Title: Polar metabolites in human MDA-MB-468 breast cancer cells treated with GSK2194069

MDA-MB-468 is a basal-like, triple-negative human breast cancer cell line. The cells were treated for 24 hours with 1 µM GSK2194069, a selective inhibitor of fatty acid synthase, which uses acetyl-CoA and malonyl-CoA to make long-chain fatty acids. Intracellular metabolites were extracted with cold 80% methanol and analysed by targeted HILIC mass spectrometry in positive ion mode.

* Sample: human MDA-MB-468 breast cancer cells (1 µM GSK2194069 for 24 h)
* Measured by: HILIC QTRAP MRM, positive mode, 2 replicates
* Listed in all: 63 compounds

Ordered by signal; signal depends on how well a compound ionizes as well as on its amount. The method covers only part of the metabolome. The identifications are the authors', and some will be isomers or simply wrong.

* Pyroglutamic acid
* Alanine
* Glutathione
* CAR 2:0
* 4-Hydroxyproline
* ATP
* Leucine
* Isoleucine
* Proline
* Methionine
* Tyrosine
* Glycine
* Carnitine
* NAD+
* CAR 3:0
* ADP
* Thiamine
* Tryptophan
* Choline
* Urea
* Valine
* Ornithine
* Asparagine
* Serine
* Threonine
* Pantothenic acid
* Nicotinamide
* Pyridoxine
* Acetyl-CoA
* Biotin
* GABA
* Lysine
* NADH
* Sarcosine
* Cytidine
* Malonyl-CoA
* Guanine
* Inosine
* beta-Alanine
* Guanosine
* Adenine
* Folic acid
* CAR 6:0
* Citrulline
* Ethanolamine
* CAR 22:1
* CAR 18:0
* CAR 20:1
* Thymidine
* CAR 14:1
* CAR 10:0
* CAR 1:0
* CAR 13:0
* CAR 15:0
* CAR 17:0
* CAR 9:0
* CAR 11:0
* Myristoyl-CoA
* CAR 12:1
* CAR 17:1
* Adenosylcobalamin
* Methylcobalamin
* Formyl-CoA

Pyroglutamic acid and alanine give the strongest signals in these cells, ahead of glutathione, acetylcarnitine and ATP. Long-chain acylcarnitines and the cobalamins are only weakly detected. Differences in ionization mean that ranks across compounds approximate, not measure, relative amounts.